Danio rerio arfgef2 ADP-ribosylation factor guanine nucleotide-exchange factor 2 (brefeldin A-inhibited)

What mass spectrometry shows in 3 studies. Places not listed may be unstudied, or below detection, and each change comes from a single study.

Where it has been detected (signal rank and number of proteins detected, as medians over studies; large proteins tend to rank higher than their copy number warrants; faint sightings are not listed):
  gastrointestinal tract | rank 820 of 1700 (1 study)
  larval trunk | rank 1800 of 5700 (1 study)
  PAC2 cells | rank 3900 of 6400 (1 study)